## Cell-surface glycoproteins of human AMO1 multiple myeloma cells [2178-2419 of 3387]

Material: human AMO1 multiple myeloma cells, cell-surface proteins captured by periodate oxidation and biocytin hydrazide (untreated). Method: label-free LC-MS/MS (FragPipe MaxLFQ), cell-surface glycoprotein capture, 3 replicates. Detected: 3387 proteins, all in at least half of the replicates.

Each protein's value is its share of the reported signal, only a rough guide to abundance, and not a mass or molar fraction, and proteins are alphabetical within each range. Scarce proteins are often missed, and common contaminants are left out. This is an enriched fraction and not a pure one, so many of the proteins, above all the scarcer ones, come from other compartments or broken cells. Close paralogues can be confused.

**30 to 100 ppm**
• AACS (Acetoacetyl-CoA synthetase)
• AASDHPPT (L-aminoadipate-semialdehyde dehydrogenase-phosphopantetheinyl transferase)
• ABCB7 (Iron-sulfur clusters transporter ABCB7, mitochondrial)
• ABCD1 (ATP-binding cassette sub-family D member 1)
• ABHD12 (Lysophosphatidylserine lipase ABHD12)
• ACADM (Medium-chain specific acyl-CoA dehydrogenase, mitochondrial)
• ACBD3 (Golgi resident protein GCP60)
• ACTR1A (Alpha-centractin)
• ADAM28 (Disintegrin and metalloproteinase domain-containing protein 28)
• ADPGK (ADP-dependent glucokinase)
• AGFG1 (Arf-GAP domain and FG repeat-containing protein 1)
• AGPS (Alkyldihydroxyacetonephosphate synthase, peroxisomal)
• AK3 (GTP:AMP phosphotransferase AK3, mitochondrial)
• ALG11 (GDP-Man:Man(3)GlcNAc(2)-PP-Dol alpha-1,2-mannosyltransferase)
• ANKRD44 (Serine/threonine-protein phosphatase 6 regulatory ankyrin repeat subunit B)
• ANP32A (Acidic leucine-rich nuclear phosphoprotein 32 family member A)
• AP1B1 (AP-1 complex subunit beta-1)
• AP2A2 (AP-2 complex subunit alpha-2)
• ARAF (Serine/threonine-protein kinase A-Raf)
• ARAP1 (Arf-GAP with Rho-GAP domain, ANK repeat and PH domain-containing protein 1)
• ARFGEF1 (Brefeldin A-inhibited guanine nucleotide-exchange protein 1)
• ARHGAP17 (Rho GTPase-activating protein 17)
• ARID2 (AT-rich interactive domain-containing protein 2)
• ATAD1 (Outer mitochondrial transmembrane helix translocase)
• ATP2B1 (Plasma membrane calcium-transporting ATPase 1)
• ATP6V0A2 (V-type proton ATPase 116 kDa subunit a 2)
• ATP6V1B2 (V-type proton ATPase subunit B, brain isoform)
• BAZ2A (Bromodomain adjacent to zinc finger domain protein 2A)
• BCAS2 (Pre-mRNA-splicing factor SPF27)
• BIRC6 (Dual E2 ubiquitin-conjugating enzyme/E3 ubiquitin-protein ligase BIRC6)
• BLVRB (Flavin reductase (NADPH))
• BRIX1 (Ribosome biogenesis protein BRX1 homolog)
• BZW1 (eIF5-mimic protein 2)
• C2CD5 (C2 domain-containing protein 5)
• C3orf38 (Uncharacterized protein C3orf38)
• CAPNS1 (Calpain small subunit 1)
• CARMIL1 (F-actin-uncapping protein LRRC16A)
• CLN6 (Ceroid-lipofuscinosis neuronal protein 6)
• CNP (2',3'-cyclic-nucleotide 3'-phosphodiesterase)
• COG3 (Conserved oligomeric Golgi complex subunit 3)
• COG4 (Conserved oligomeric Golgi complex subunit 4)
• COG6 (Conserved oligomeric Golgi complex subunit 6)
• COG7 (Conserved oligomeric Golgi complex subunit 7)
• COMMD2 (COMM domain-containing protein 2)
• CTU2 (Cytoplasmic tRNA 2-thiolation protein 2)
• CYBC1 (Cytochrome b-245 chaperone 1)
• DCBLD1 (Discoidin, CUB and LCCL domain-containing protein 1)
• DCPS (m7GpppX diphosphatase)
• DCTN2 (Dynactin subunit 2)
• DDX42 (ATP-dependent RNA helicase DDX42)
• DEF6 (Differentially expressed in FDCP 6 homolog)
• DENND4A (C-myc promoter-binding protein)
• DIS3L2 (DIS3-like exonuclease 2)
• DPYSL2 (Dihydropyrimidinase-related protein 2)
• DYNC1I2 (Cytoplasmic dynein 1 intermediate chain 2)
• DYNLT1 (Dynein light chain Tctex-type 1)
• EARS2 (Nondiscriminating glutamyl-tRNA synthetase EARS2, mitochondrial)
• EIF1 (Eukaryotic translation initiation factor 1)
• EIF3H (Eukaryotic translation initiation factor 3 subunit H)
• ERCC2 (General transcription and DNA repair factor IIH helicase subunit XPD)
• ERLIN1 (Erlin-1)
• ESF1 (ESF1 homolog)
• ETF1 (Eukaryotic peptide chain release factor subunit 1)
• EXOC2 (Exocyst complex component 2)
• FAHD1 (Oxaloacetate tautomerase FAHD1, mitochondrial)
• FAM98B (Protein FAM98B)
• FAR1 (Fatty acyl-CoA reductase 1)
• FASTKD5 (FAST kinase domain-containing protein 5, mitochondrial)
• FER (Tyrosine-protein kinase Fer)
• FKBP8 (Peptidyl-prolyl cis-trans isomerase FKBP8)
• FOCAD (Focadhesin)
• FRYL (Protein furry homolog-like)
• FYTTD1 (UAP56-interacting factor)
• GAA (Lysosomal alpha-glucosidase)
• GDF15 (Growth/differentiation factor 15)
• GEMIN5 (Gem-associated protein 5)
• GHR (Growth hormone receptor)
• GK (Glycerol kinase)
• GMFG (Glia maturation factor gamma)
• GMPS (GMP synthase [glutamine-hydrolyzing])
• GOLGA2 (Golgin subfamily A member 2)
• GOT1 (Aspartate aminotransferase, cytoplasmic)
• GPR107 (Protein GPR107)
• GRWD1 (Glutamate-rich WD repeat-containing protein 1)
• GSR (Glutathione reductase, mitochondrial)
• GSTM2 (Glutathione S-transferase Mu 2)
• GTF3C2 (General transcription factor 3C polypeptide 2)
• GTPBP10 (GTP-binding protein 10)
• GTPBP6 (Putative GTP-binding protein 6)
• GXYLT1 (Glucoside xylosyltransferase 1)
• HID1 (Protein HID1)
• HIP1R (Huntingtin-interacting protein 1-related protein)
• HLA-E (HLA class I histocompatibility antigen, alpha chain E)
• HMOX2 (Heme oxygenase 2)
• IARS2 (Isoleucine--tRNA ligase, mitochondrial)
• IKZF1 (DNA-binding protein Ikaros)
• INHBE (Inhibin beta E chain)
• INTS4 (Integrator complex subunit 4)
• INTS7 (Integrator complex subunit 7)
• IRAK1 (Interleukin-1 receptor-associated kinase 1)
• IRF2BP1 (Interferon regulatory factor 2-binding protein 1)
• ISG20L2 (Interferon-stimulated 20 kDa exonuclease-like 2)
• ITGAL (Integrin alpha-L)
• ITPR1 (Inositol 1,4,5-trisphosphate-gated calcium channel ITPR1)
• KDM2A (Lysine-specific demethylase 2A)
• KDM3B (Lysine-specific demethylase 3B)
• KPNA4 (Importin subunit alpha-3)
• LIMD1 (LIM domain-containing protein 1)
• LRRC8B (Volume-regulated anion channel subunit LRRC8B)
• MAN1B1 (Endoplasmic reticulum mannosyl-oligosaccharide 1,2-alpha-mannosidase)
• MAPRE1 (Microtubule-associated protein RP/EB family member 1)
• MAPRE2 (Microtubule-associated protein RP/EB family member 2)
• MAVS (Mitochondrial antiviral-signaling protein)
• MCFD2 (Multiple coagulation factor deficiency protein 2)
• MDH1 (Malate dehydrogenase, cytoplasmic)
• MDN1 (Midasin)
• MED23 (Mediator of RNA polymerase II transcription subunit 23)
• MED24 (Mediator of RNA polymerase II transcription subunit 24)
• MEPCE (7SK snRNA methylphosphate capping enzyme)
• METTL16 (RNA N(6)-adenosine-methyltransferase METTL16)
• MGAT3 (Beta-1,4-mannosyl-glycoprotein 4-beta-N-acetylglucosaminyltransferase)
• MGRN1 (E3 ubiquitin-protein ligase MGRN1)
• MRPL4 (Large ribosomal subunit protein uL4m)
• MRPL49 (Large ribosomal subunit protein mL49)
• MRPS24 (Small ribosomal subunit protein uS3m)
• MVP (Major vault protein)
• NBAS (NBAS subunit of NRZ tethering complex)
• NDUFB7 (NADH dehydrogenase [ubiquinone] 1 beta subcomplex subunit 7)
• NEPRO (Nucleolus and neural progenitor protein)
• NFS1 (Cysteine desulfurase)
• NIPSNAP2 (Protein NipSnap homolog 2)
• NOL6 (Nucleolar protein 6)
• NRBP1 (Nuclear receptor-binding protein)
• NSA2 (Ribosome biogenesis protein NSA2 homolog)
• NT5C2 (Cytosolic purine 5'-nucleotidase)
• NT5DC2 (5'-nucleotidase domain-containing protein 2)
• NTPCR (Cancer-related nucleoside-triphosphatase)
• NUFIP2 (FMR1-interacting protein NUFIP2)
• ORC2 (Origin recognition complex subunit 2)
• PAPSS1 (Bifunctional 3'-phosphoadenosine 5'-phosphosulfate synthase 1)
• PECAM1 (Platelet endothelial cell adhesion molecule)
• PEF1 (Peflin)
• PFDN2 (Prefoldin subunit 2)
• PIP4K2C (Phosphatidylinositol 5-phosphate 4-kinase type-2 gamma)
• PLSCR3 (Phospholipid scramblase 3)
• PM20D2 (Xaa-Arg dipeptidase)
• PMS2 (Mismatch repair endonuclease PMS2)
• POLR1B (DNA-directed RNA polymerase I subunit RPA2)
• POLR1E (DNA-directed RNA polymerase I subunit RPA49)
• POLR2H (DNA-directed RNA polymerases I, II, and III subunit RPABC3)
• PPFIA1 (Liprin-alpha-1)
• PPM1F (Protein phosphatase 1F)
• PPP2R1B (Serine/threonine-protein phosphatase 2A 65 kDa regulatory subunit A beta isoform)
• PPP2R2A (Serine/threonine-protein phosphatase 2A 55 kDa regulatory subunit B alpha isoform)
• PPP4R3B (Serine/threonine-protein phosphatase 4 regulatory subunit 3B)
• PRCP (Lysosomal Pro-X carboxypeptidase)
• PRKAR2A (cAMP-dependent protein kinase type II-alpha regulatory subunit)
• PRKCA (Protein kinase C alpha type)
• PRPF38A (Pre-mRNA-splicing factor 38A)
• PRPF39 (Pre-mRNA-processing factor 39)
• PSMB2 (Proteasome subunit beta type-2)
• PSMB8 (Proteasome subunit beta type-8)
• PTBP3 (Polypyrimidine tract-binding protein 3)
• PTDSS1 (Phosphatidylserine synthase 1)
• PUM1 (Pumilio homolog 1)
• PWP2 (Periodic tryptophan protein 2 homolog)
• RAB39B (Ras-related protein Rab-39B)
• RAC1 (Ras-related C3 botulinum toxin substrate 1)
• RALA (Ras-related protein Ral-A)
• RAVER1 (Ribonucleoprotein PTB-binding 1)
• RBM34 (RNA-binding protein 34)
• RBM5 (RNA-binding protein 5)
• RCOR3 (REST corepressor 3)
• RELL1 (RELT-like protein 1)
• RFC3 (Replication factor C subunit 3)
• RHEB (GTP-binding protein Rheb)
• RIOK2 (Serine/threonine-protein kinase RIO2)
• RNF31 (E3 ubiquitin-protein ligase RNF31)
• RPF2 (Ribosome production factor 2 homolog)
• RPRD1B (Regulation of nuclear pre-mRNA domain-containing protein 1B)
• RPRD2 (Regulation of nuclear pre-mRNA domain-containing protein 2)
• SACM1L (Phosphatidylinositol-3-phosphatase SAC1)
• SAMD9L (Sterile alpha motif domain-containing protein 9-like)
• SARM1 (NAD(+) hydrolase SARM1)
• SCYL1 (N-terminal kinase-like protein)
• SEC16A (Protein transport protein Sec16A)
• SEC24D (Protein transport protein Sec24D)
• SEMA4D (Semaphorin-4D)
• SIL1 (Nucleotide exchange factor SIL1)
• SKP1 (S-phase kinase-associated protein 1)
• SLC12A7 (Solute carrier family 12 member 7)
• SLC19A2 (Thiamine transporter 1)
• SLC45A4 (Solute carrier family 45 member 4)
• SLC6A6 (Sodium- and chloride-dependent taurine transporter)
• SLC9B2 (Sodium/hydrogen exchanger 9B2)
• SLK (STE20-like serine/threonine-protein kinase)
• SMARCC1 (SWI/SNF complex subunit SMARCC1)
• SMARCE1 (SWI/SNF-related matrix-associated actin-dependent regulator of chromatin subfamily E member 1)
• SNRPG (Small nuclear ribonucleoprotein G)
• SP100 (Nuclear autoantigen Sp-100)
• SPOUT1 (28S rRNA (uridine-N(3))-methyltransferase)
• SPTLC2 (Serine palmitoyltransferase 2)
• SRI (Sorcin)
• SRPK2 (SRSF protein kinase 2)
• STARD3 (StAR-related lipid transfer protein 3)
• STXBP3 (Syntaxin-binding protein 3)
• SUPT6H (Transcription elongation factor SPT6)
• SYT1 (Synaptotagmin-1)
• TBK1 (Serine/threonine-protein kinase TBK1)
• TESC (Calcineurin B homologous protein 3)
• TIGAR (Fructose-2,6-bisphosphatase TIGAR)
• TIMMDC1 (Complex I assembly factor TIMMDC1, mitochondrial)
• TLE3 (Transducin-like enhancer protein 3)
• TMEM65 (Transmembrane protein 65)
• TMEM87A (Transmembrane protein 87A)
• TP53BP1 (TP53-binding protein 1)
• TPST2 (Protein-tyrosine sulfotransferase 2)
• TRA2A (Transformer-2 protein homolog alpha)
• TRIP4 (Activating signal cointegrator 1)
• TSN (Translin)
• TSPO (Translocator protein)
• TST (Thiosulfate sulfurtransferase)
• UBA6 (Ubiquitin-like modifier-activating enzyme 6)
• USP24 (Ubiquitin carboxyl-terminal hydrolase 24)
• UTP18 (U3 small nucleolar RNA-associated protein 18 homolog)
• UTP4 (U3 small nucleolar RNA-associated protein 4 homolog)
• VPS18 (Vacuolar protein sorting-associated protein 18 homolog)
• VPS41 (Vacuolar protein sorting-associated protein 41 homolog)
• VPS50 (Syndetin)
• VPS8 (Vacuolar protein sorting-associated protein 8 homolog)
• WASHC2A (WASH complex subunit 2A)
• WDR33 (pre-mRNA 3' end processing protein WDR33)
• WDR82 (WD repeat-containing protein 82)
• WNK1 (Serine/threonine-protein kinase WNK1)
• XPNPEP3 (Xaa-Pro aminopeptidase 3)
• XRCC1 (DNA repair protein XRCC1)
• XRN1 (5'-3' exoribonuclease 1)
• YTHDC1 (YTH domain-containing protein 1)
• ZBTB21 (Zinc finger and BTB domain-containing protein 21)
• ZDHHC5 (Palmitoyltransferase ZDHHC5)
• ZMYM2 (Zinc finger MYM-type protein 2)
• ZNF598 (E3 ubiquitin-protein ligase ZNF598)